Sus scrofa KIAA0319L (KIAA0319 like)

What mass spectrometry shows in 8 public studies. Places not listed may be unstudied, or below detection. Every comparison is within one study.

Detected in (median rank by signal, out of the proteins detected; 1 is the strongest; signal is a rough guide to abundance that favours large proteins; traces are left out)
• anterior pituitary cells — rank 2100 of 6400 (1 study)
• pancreatic ductal organoids — rank 2500 of 8300 (1 study)
• granulosa cells — rank 1700 of 3100 (1 study)
• distal colon — rank 2100 of 3200 (1 study)
• cecum — rank 2300 of 3500 (1 study)
• pituitary gland — rank 3100 of 6400 (1 study)
• pancreas — rank 3200 of 6500 (2 studies, 3000 to 3400)
• liver — rank 3600 of 5600 (1 study)